# Acinetobacter baumannii bamB – Outer membrane protein assembly factor BamB

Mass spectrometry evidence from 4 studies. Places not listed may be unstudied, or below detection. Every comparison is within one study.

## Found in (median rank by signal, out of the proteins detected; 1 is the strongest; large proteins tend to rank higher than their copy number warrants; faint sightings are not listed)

- cultured cells [no. 450 of 1600 (2 studies, 150 to 760)]

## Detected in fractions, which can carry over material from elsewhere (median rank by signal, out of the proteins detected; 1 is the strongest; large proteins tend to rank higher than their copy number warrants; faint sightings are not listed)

- cultured cells, culture medium [no. 64 of 820 (1 study)]

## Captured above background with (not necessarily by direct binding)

- Acinetobacter baumannii ATCC 17978 cultures, streptavidin pull-downs after photoaffinity labelling; 1x MIC photoaffinity probe with UV vs DMSO control without probe: quantified only in 1x probe (n=4)
- Acinetobacter baumannii ATCC 17978 cultures, streptavidin pull-downs after photoaffinity labelling; 1x MIC photoaffinity probe with UV vs the same probe without UV: quantified only in 1x probe (n=4)